# NOG (Noggin) in Homo sapiens

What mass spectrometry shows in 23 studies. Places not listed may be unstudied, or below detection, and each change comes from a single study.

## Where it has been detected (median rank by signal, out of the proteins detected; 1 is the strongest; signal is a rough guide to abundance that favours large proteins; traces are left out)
* retinal pigment epithelium	no. 370 of 7100 (1 study)
* prostate cancer organoids	no. 870 of 7100 (1 study)
* colon organoids	no. 1700 of 7500 (1 study)
* intestinal organoid monolayers (Homo sapiens with microbial community)	no. 1600 of 6300 (1 study)
* meninges	no. 1300 of 3100 (1 study)
* midbrain organoids	no. 2600 of 6300 (1 study)
* iPSC-derived retinal pigment epithelium	no. 3200 of 7600 (1 study)
* thoracic aorta	no. 3400 of 6800 (1 study)
* NIH:OVCAR-3 cells	no. 3200 of 4900 (1 study)
* intestinal epithelial cell monolayers	no. 3600 of 5500 (1 study)
* jejunal enteroids	no. 4400 of 6700 (1 study)

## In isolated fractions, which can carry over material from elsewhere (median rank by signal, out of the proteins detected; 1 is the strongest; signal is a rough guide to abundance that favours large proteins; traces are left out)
* UM-UC-3 cells, extracellular matrix	no. 62 of 650 (1 study)
* colorectal cancer organoids, culture medium	no. 180 of 3700 (1 study)
* T24 cells, extracellular matrix	no. 220 of 880 (1 study)
* HEK293T cells, extracellular vesicles	no. 990 of 4200 (1 study)

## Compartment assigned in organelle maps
* nucleus (UniProt gives secreted)	NCI-H1975 cells

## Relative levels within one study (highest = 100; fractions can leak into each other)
* TMD5 cells 100, Kasumi-10 cells 78, RCH-ACV cells 65, COG-LL-355h cells 57, down to Jurkat cells 2
* fractions of MDA-MB-231 cells: small extracellular vesicles 100, large extracellular vesicles 23, blebbisomes 5, motile vesicles 4

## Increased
* embryoid body differentiation vs undifferentiated stem cells, in embryoid bodies differentiated from human H9 embryonic stem cells vs human H9 embryonic stem cells: 1.7-fold (n=3)
* embryoid body differentiation vs undifferentiated stem cells, in embryoid bodies differentiated from human HS980 embryonic stem cells vs human HS980 embryonic stem cells: 3.6-fold (n=3)
* palbociclib (7 days) vs DMSO, in serum-containing medium, in human MDA-MB-231 breast cancer cells: 2-fold (n=2)
* palbociclib (7 days) vs DMSO, serum-free medium for the last 24 h, in human MDA-MB-231 breast cancer cells: 1.7-fold (n=3)

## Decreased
* differentiated cells vs stem cells, in differentiated epithelial cells of human colon organoids grown in vitro vs stem cells of human colon organoids grown in vitro: 2.6-fold (n=3)
* ADAM15 siRNA knockdown vs non-targeting control siRNA, in serum-free conditioned medium of human HTB94 chondrosarcoma cells: 1.6-fold (n=3)
* differentiation day 1 (24 h) vs proliferating myoblasts (day -1), in immortalized human KM155C25 skeletal muscle satellite cells: 1.6-fold (n=3)
* differentiation day 2 (48 h) vs proliferating myoblasts (day -1), in immortalized human KM155C25 skeletal muscle satellite cells: 1.7-fold (n=3)
* differentiation day 3 (72 h) vs proliferating myoblasts (day -1), in immortalized human KM155C25 skeletal muscle satellite cells: 1.8-fold (n=3)
* differentiation day 4 (96 h) vs proliferating myoblasts (day -1), in immortalized human KM155C25 skeletal muscle satellite cells: 1.8-fold (n=3)
* large cell carcinoma vs adenocarcinoma, in early-stage non-small cell lung cancer tumours: 1.6-fold (n=22)
* IFN-γ (24 h) vs no IFN-γ, both with negative control siRNA, in human NCI-H1944 lung adenocarcinoma cells: 1.3-fold (n=3)
* IFN-γ (24 h) vs no IFN-γ, both with PTP4A1 siRNA, in human NCI-H1944 lung adenocarcinoma cells: 1.4-fold (n=3)
* IFN-γ (48 h) vs no IFN-γ, both with PTP4A1 siRNA, in human NCI-H1944 lung adenocarcinoma cells: 1.4-fold (n=3)
* 12 h after enzymatic dissociation vs undissociated monolayer, in human induced pluripotent stem cell-derived retinal pigment epithelium monolayers: 3.4-fold (n=3)
* 48 h after enzymatic dissociation vs undissociated monolayer, in human induced pluripotent stem cell-derived retinal pigment epithelium monolayers: 3.5-fold (n=3)
* CPSF6 knockdown vs non-silencing control, both at 32 °C, in human U-2 OS osteosarcoma cells: quantified only in control 32 °C (n=4)
* 32 °C vs 37 °C in CPSF6 knockdown cells, in human U-2 OS osteosarcoma cells: quantified only in CPSF6 KD 37 °C (n=4)

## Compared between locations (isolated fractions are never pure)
* MoVes vs small EVs, in extracellular vesicles from human MDA-MB-231 breast cancer cells: 21-fold lower (n=3)